# ACOX1 – Acyl-coenzyme A oxidase, Chlorocebus sabaeus

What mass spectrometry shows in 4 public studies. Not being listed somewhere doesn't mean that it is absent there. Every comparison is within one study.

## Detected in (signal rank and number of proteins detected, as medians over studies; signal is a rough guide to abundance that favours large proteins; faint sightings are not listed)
Vero E6 cells (Chlorocebus sabaeus with Severe acute respiratory syndrome coronavirus 2) — rank 1200 of 4400 (3 studies, 720 to 3200)
COS-7 cells — rank 2600 of 7900 (1 study)
Vero E6 cells — rank 3000 of 6100 (1 study)